== Sus scrofa SYNPO (Synaptopodin) ==

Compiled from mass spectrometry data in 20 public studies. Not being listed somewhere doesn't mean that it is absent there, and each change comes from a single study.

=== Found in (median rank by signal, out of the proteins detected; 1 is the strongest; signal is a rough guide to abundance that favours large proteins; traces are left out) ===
glomerulus; rank 140 of 1400 (1 study)
caudate nucleus; rank 310 of 5100 (1 study)
skeletal muscle; rank 120 of 780 (1 study)
cerebral cortex; rank 460 of 4600 (1 study)
longissimus dorsi muscle; rank 760 of 5100 (1 study)
skeletal muscle; rank 460 of 1900 (2 studies, 430 to 500)
heart left ventricle; rank 660 of 2400 (2 studies, 530 to 780)
heart; rank 690 of 1400 (1 study)
heart; rank 910 of 2400 (1 study)
fermented sausage (Sus scrofa with Lactococcus lactis); rank 900 of 1900 (1 study)
vocal fold; rank 1000 of 1600 (1 study)
lung; rank 1800 of 4600 (1 study)
lung; rank 2100 of 6100 (1 study)
artery; rank 1400 of 2100 (1 study)
lung lower lobe; rank 1800 of 3200 (1 study)
lung upper lobe; rank 1700 of 2900 (1 study)
jejunum; rank 2100 of 3500 (1 study)
anterior pituitary cells; rank 2900 of 6400 (1 study)
pancreas; rank 3400 of 6900 (1 study)
pancreatic ductal organoids; rank 5100 of 8300 (1 study)

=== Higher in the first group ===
6 months vs 0 months old, large-body Lijiang pigs, in longissimus dorsi muscle of large-body Lijiang pigs: 2.1x (n=3)
6 months vs 0 months old, small-body Lijiang pigs, in longissimus dorsi muscle of small-body Lijiang pigs: 1.6x (n=3)

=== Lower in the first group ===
storage at -2 C for 25 days vs fresh, in exudate from pork longissimus lumborum muscle, peptides below 10 kDa: quantified only in fresh (n=3)
Duchenne muscular dystrophy model (DMD exon 52 deletion) vs wild type, in skeletal muscle (tibialis cranialis) of 3.5-month-old pigs: 2.5x (n=3)